## TRADD (Tumor necrosis factor receptor type 1-associated DEATH domain protein) in Homo sapiens (entries 1 to 219 of 438)

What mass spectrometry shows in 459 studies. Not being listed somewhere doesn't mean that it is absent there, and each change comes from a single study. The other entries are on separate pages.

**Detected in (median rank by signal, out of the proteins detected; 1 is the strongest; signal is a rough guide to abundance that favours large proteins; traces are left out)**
OV81.2 cells — #770 of 7200 (1 study)
skin organoid epidermis — #860 of 7100 (1 study)
bronchoalveolar lavage fluid — #730 of 4600 (1 study)
memory T cells — #840 of 5500 (1 study)
cholangiocytes — #1000 of 7500 (1 study)
JJN-3 cells — #1500 of 8400 (1 study)
SK-HEP-1 cells — #1100 of 3600 (1 study)
epidermis of skin equivalent — #1200 of 3700 (1 study)
CD4+ T cells — #1700 of 7700 (3 studies, 1500 to 4700)
monocyte-derived mature dendritic cells (Homo sapiens with Human alphaherpesvirus 1) — #1200 of 3900 (1 study)
CD3+ T cells — #1100 of 3100 (1 study)
monocyte-derived mature dendritic cells (Homo sapiens with Human alphaherpesvirus 2) — #1300 of 3900 (1 study)
conventional CD4+ T cells — #1100 of 3000 (1 study)
naive T cells — #1500 of 5400 (1 study)
CD4+ CAR-T cells — #1500 of 5100 (1 study)
mature monocyte-derived dendritic cells (Homo sapiens with human herpesvirus 2) — #1300 of 3800 (1 study)
NCI-H929 cells — #1900 of 8500 (1 study)
MDA-MB-415 cells — #1400 of 4000 (1 study)
regulatory T cells — #1200 of 3100 (1 study)
CD8+ CAR-T cells — #1700 of 6400 (1 study)
monocyte-derived mature dendritic cells — #1400 of 3900 (1 study)
SK-MEL-2 cells — #1800 of 6600 (1 study)
mature monocyte-derived dendritic cells — #1400 of 3800 (1 study)
induced regulatory T cells — #1400 of 3500 (1 study)
VL-17A cells — #1800 of 6100 (1 study)
vertebra — #1800 of 5700 (1 study)
activated CD4+ T cells — #1400 of 3400 (1 study)
jejunal enteroids — #2000 of 6700 (1 study)
blood — #1500 of 3400 (1 study)
T cells — #1600 of 4000 (5 studies, 880 to 2100)
A549 cells (Homo sapiens with Influenza B virus) — #1900 of 5300 (1 study)
mature monocyte-derived dendritic cells (Homo sapiens with human herpesvirus 1) — #1600 of 3800 (1 study)
CD4+CCR6+ T cells — #1800 of 5000 (1 study)
LP-1 cells — #2300 of 8100 (1 study)
SiHa cells (Homo sapiens with Human papillomavirus type 16) — #1600 of 3900 (1 study)
RPMI-8226 cells — #2100 of 6200 (2 studies, 2000 to 2100)
blood neutrophils — #1700 of 4100 (5 studies, 1500 to 2600)
1321N1 cells — #2800 of 11000 (1 study)
lung — #2500 of 8800 (3 studies, 2400 to 2500)
Hs 578T cells — #2000 of 5500 (1 study)
microglia — #2300 of 7200 (1 study)
gingival crevicular fluid (Homo sapiens with microbial community) — #1400 of 2500 (1 study)
EA.hy926 cells — #2400 of 7900 (2 studies, 2100 to 2800)
OV231 cells — #2300 of 7200 (1 study)
pelvis — #2100 of 5400 (1 study)
MM.1S cells — #2200 of 5900 (7 studies, 1300 to 4000)
organotypic epidermis — #2300 of 6700 (1 study)
subcutaneous adipose tissue — #2000 of 4800 (2 studies, 1200 to 2700)
sperm — #2000 of 5000 (3 studies, 1400 to 2600)
skeletal muscle fibers — #1600 of 3200 (1 study)
OVCAR-3 cells — #2700 of 8700 (2 studies, 1900 to 3500)
peripheral blood mononuclear cells — #2300 of 6100 (4 studies, 1800 to 2800)
jejunal mucosa — #2300 of 6400 (1 study)
bronchial epithelial cells (Homo sapiens with Severe acute respiratory syndrome coronavirus 2) — #2100 of 5400 (1 study)
H441 cells — #2600 of 7700 (2 studies, 2300 to 2900)
pancreatic tumor — #2700 of 8200 (2 studies, 2600 to 2800)
OECM-1 cells — #2400 of 6700 (1 study)
bronchial epithelial cells — #2300 of 5500 (1 study)
OE33 cells — #2300 of 5500 (1 study)
intestinal epithelial cell monolayers — #2300 of 5500 (1 study)
skin fibroblasts — #2500 of 6800 (2 studies, 2500 to 2600)
liver sinusoidal endothelial cells — #2600 of 6800 (1 study)
lymphoma cell lines — #3000 of 9100 (1 study)
coronary artery endothelial cells — #2100 of 4800 (2 studies, 1800 to 2500)
U251 cells — #2500 of 6600 (2 studies, 1900 to 3200)
monocyte-derived macrophages — #2400 of 5700 (4 studies, 1000 to 3800)
SK-N-SH cells (Homo sapiens with Severe acute respiratory syndrome coronavirus 2) — #2100 of 4600 (1 study)
foreskin fibroblasts — #2200 of 5100 (2 studies, 1900 to 2600)
osteoblasts — #2600 of 7100 (1 study)
A-498 cells — #2700 of 7400 (1 study)
OPM-2 cells — #2800 of 8100 (1 study)
skull — #2300 of 5100 (1 study)
prostate tumor orthograft (Homo sapiens with Mus musculus) — #1600 of 2700 (1 study)
COR-L24 cells — #2900 of 8500 (1 study)
HaCaT cells — #3000 of 9000 (2 studies, 2800 to 3200)
EBC-1 cells — #2200 of 5000 (2 studies, 1800 to 2600)
H4 cells — #2300 of 5100 (1 study)
MOLM-13 cells — #2600 of 6600 (2 studies, 1900 to 3200)
granulosa cells — #2400 of 5700 (1 study)
hepatocytes — #2100 of 4300 (2 studies, 2000 to 2200)
tear fluid — #1800 of 3100 (4 studies, 1600 to 1900)
cultured adipocytes — #2500 of 6000 (1 study)
SeAx cells — #1900 of 3500 (1 study)
nasal epithelium ALI culture — #2100 of 4300 (1 study)
blood outgrowth endothelial cells — #3000 of 8300 (1 study)
bronchial epithelial cells (Homo sapiens with Severe acute respiratory syndrome-related coronavirus) — #2400 of 5400 (1 study)
placenta barrier model — #2700 of 7000 (1 study)
macrophages — #2000 of 3600 (2 studies, 1200 to 2700)
DU145 cells — #2600 of 6200 (2 studies, 2500 to 2700)
cartilage chondrocytes — #1800 of 3100 (1 study)
cardiac endothelial cells — #3000 of 8400 (1 study)
pericytes (Homo sapiens with Severe acute respiratory syndrome coronavirus 2) — #2600 of 6500 (1 study)
LX-2 cells — #2800 of 7300 (2 studies, 2200 to 3500)
A549 cells (Homo sapiens with Severe acute respiratory syndrome coronavirus 2) — #2600 of 6000 (2 studies, 2300 to 2800)
neutrophils — #1900 of 3200 (3 studies, 1800 to 1900)
liver endothelial cells — #3100 of 8400 (1 study)
nasal epithelium ALI culture (Homo sapiens with Severe acute respiratory syndrome coronavirus 2) — #2200 of 4300 (1 study)
melanoma — #2900 of 7300 (3 studies, 1600 to 3600)
lung endothelial cells — #3100 of 8500 (1 study)
AMO-1 cells — #2100 of 3900 (2 studies, 1600 to 2600)
kidney endothelial cells — #3100 of 8500 (1 study)
lung tumor — #2300 of 4700 (5 studies, 2000 to 3500)
U-87 MG cells — #3000 of 7900 (2 studies, 2700 to 3300)
breast tumor — #2400 of 4900 (3 studies, 1700 to 3100)
SNU-387 cells — #2700 of 6300 (2 studies, 2500 to 2900)
pericytes (Homo sapiens with Human immunodeficiency virus 1 with Severe acute respiratory syndrome coronavirus 2) — #2800 of 6500 (1 study)
cancer-associated fibroblasts — #2800 of 6700 (2 studies, 2400 to 3200)
bone marrow mesenchymal stem cells — #2900 of 7100 (1 study)
stratum corneum — #2000 of 3500 (1 study)
EGI-1 cells — #2600 of 5800 (1 study)
oral squamous cell carcinoma — #2300 of 4600 (1 study)
THP-1 cells — #2300 of 4400 (5 studies, 1000 to 4600)
ileum — #2100 of 3500 (1 study)
low-density neutrophils — #2000 of 3200 (1 study)
NCI-H2030 cells — #2600 of 5600 (2 studies, 2500 to 2800)
colorectal tumor — #3500 of 10000 (1 study)
BT-20 cells — #2700 of 6000 (2 studies, 1400 to 4000)
CD8+ T cell clones — #1900 of 2800 (1 study)
SCaBER cells — #2600 of 5400 (1 study)
vertebra bone marrow — #2600 of 5400 (1 study)
OE19 cells — #2000 of 3200 (1 study)
dermal lymphatic endothelial cells — #2400 of 4600 (1 study)
glioblastoma cells — #3000 of 7200 (3 studies, 2800 to 4700)
synovial fibroblasts — #2700 of 6000 (1 study)
BT-549 cells — #3000 of 7000 (3 studies, 2200 to 4700)
HL-60 cells — #2500 of 4800 (2 studies, 2000 to 3000)
pericytes — #2900 of 6500 (1 study)
BJ-5ta cells — #2900 of 6400 (1 study)
urothelial tumoroids — #2200 of 3800 (1 study)
colorectal adenoma — #2600 of 5200 (2 studies, 2200 to 3100)
articular chondrocytes — #3100 of 7200 (1 study)
head and neck squamous cell carcinoma tumor — #3500 of 9200 (1 study)
dermal fibroblasts — #2800 of 5700 (7 studies, 840 to 4300)
PC-3 cells — #3100 of 6900 (7 studies, 2300 to 4900)
iPSC-derived macrophages — #3200 of 7200 (2 studies, 1600 to 4800)
U2OS cells — #3100 of 7000 (10 studies, middle half 2900 to 4200)
giant cell tumor of bone cells — #3100 of 7000 (1 study)
GAMG cells — #3100 of 7000 (2 studies, 3000 to 3200)
myotubes — #2600 of 4800 (1 study)
bone marrow mesenchymal stromal cells — #2900 of 5800 (1 study)
aortic endothelial cells — #3500 of 8600 (1 study)
A549 cells — #3300 of 7400 (16 studies, middle half 2800 to 3700)
Panc-1 cells — #3400 of 7800 (3 studies, 2600 to 4900)
MRC-5 cells — #2900 of 5900 (1 study)
chronic lymphocytic leukemia cells — #2400 of 4000 (2 studies, 2100 to 2800)
MD55A3 cells — #3300 of 7700 (1 study)
MCF7 cells — #3200 of 6900 (13 studies, middle half 2200 to 3900)
kidney — #2800 of 5400 (2 studies, 2500 to 3100)
cultured cancer cells — #3500 of 8300 (1 study)
thyroid gland — #2400 of 4000 (1 study)
leukemic stem/progenitor cells — #3400 of 7800 (1 study)
T47D cells — #2800 of 5200 (4 studies, 2100 to 3900)
mobilized peripheral blood CD34+ cells — #3500 of 8300 (1 study)
brain microvascular endothelial cells — #2700 of 4900 (5 studies, 2100 to 3300)
NCI-H1975 cells — #3500 of 7900 (1 study)
SK-OV-3 cells — #2700 of 4900 (2 studies, 2400 to 3000)
T2 cells — #2700 of 4700 (1 study)
prostate cancer organoids — #3300 of 7100 (1 study)
HFF-1 cells — #3200 of 6500 (2 studies, 2500 to 3800)
femoral artery — #2400 of 3600 (1 study)
carotid atherosclerotic plaque — #2600 of 4400 (1 study)
bone marrow plasma cells — #2600 of 4400 (2 studies, 1300 to 3900)
brain endothelial cells — #3600 of 8500 (1 study)
MRC-5 cells (Homo sapiens with Simian adenovirus Y25 with Severe acute respiratory syndrome coronavirus 2) — #3000 of 5900 (1 study)
BT-474 cells — #3100 of 6100 (3 studies, 2500 to 4300)
colon — #3000 of 5800 (2 studies, 2900 to 3100)
keratinocytes — #2800 of 4900 (1 study)
enteroids — #3200 of 6300 (1 study)
pancreatic stroma — #2900 of 5300 (1 study)
skin — #2900 of 5200 (3 studies, 1900 to 3300)
skin tumor — #3200 of 6500 (1 study)
cultured breast cell line — #3300 of 6900 (1 study)
monocytes — #2500 of 3900 (1 study)
MIA PaCa-2 cells — #3200 of 6400 (4 studies, 2800 to 3600)
cervical squamous cell carcinoma cells — #3200 of 6300 (1 study)
Capan-2 cells — #2800 of 4900 (1 study)
exocrine pancreas — #3300 of 6700 (1 study)
kidney tubulointerstitium — #3400 of 6800 (1 study)
lentoid bodies — #3800 of 8700 (1 study)
cancer cell lines — #3300 of 6600 (1 study)
hepatic stellate cells — #3300 of 6400 (1 study)
dermal microvascular endothelial cells — #3400 of 6700 (2 studies, 3000 to 3700)
umbilical vein endothelial cells — #3200 of 5900 (3 studies, 1900 to 3300)
pancreas — #3300 of 6200 (3 studies, 2300 to 3700)
lung microvascular endothelial cells — #2800 of 4600 (1 study)
endothelial colony forming cells — #3800 of 8300 (1 study)
endothelial cells — #2700 of 4300 (1 study)
OCI-AML3 cells — #2700 of 4300 (1 study)
exocrine pancreas parenchyma — #3200 of 5900 (1 study)
patient-derived tumoroids — #3400 of 6600 (1 study)
cardiac fibroblasts — #2600 of 3900 (1 study)
WM239A cells — #3500 of 7200 (1 study)
fibroblasts (Homo sapiens with Murine respirovirus) — #3600 of 7300 (1 study)
gingival fibroblasts (Homo sapiens with Human alphaherpesvirus 1) — #3000 of 5200 (1 study)
liver — #3100 of 5300 (5 studies, 2200 to 4000)
intermediate monocytes — #2700 of 4100 (1 study)
HT-29 cells — #4100 of 9400 (2 studies, 3900 to 4300)
A431 cells — #3300 of 6200 (2 studies, 2900 to 3700)
SUM159PT cells — #3200 of 5600 (3 studies, 2700 to 3700)
high-grade glioma — #2900 of 4600 (1 study)
coronary artery smooth muscle cells — #2600 of 3800 (1 study)
dental pulp stem cells — #2800 of 4400 (1 study)
RKO cells — #3300 of 5900 (1 study)
iPSC-derived cardiomyocytes — #3400 of 6500 (1 study)
SW480 cells — #3900 of 8500 (3 studies, 3900 to 4800)
HUVEC — #3500 of 6500 (5 studies, 2900 to 3700)
SK-MEL-28 cells — #4500 of 11000 (1 study)
RC-K8 cells — #3800 of 7800 (1 study)
Caco-2 cells — #3600 of 6800 (3 studies, 1800 to 4700)
synovial membrane — #3600 of 7000 (1 study)
IMR-90 cells — #3800 of 7500 (1 study)
jejunal enterocytes — #3400 of 6200 (1 study)
SW1990 cells — #3700 of 7000 (1 study)
TT cells — #4000 of 8100 (1 study)
T24 cells — #3900 of 7700 (2 studies, 3700 to 4000)
MDA-MB-468 cells — #3600 of 6700 (3 studies, 3400 to 4300)
HCC1937 cells — #2800 of 4100 (1 study)
SaOS-2 cells — #3700 of 7000 (1 study)
HMy2.C1R cells — #3900 of 7700 (1 study)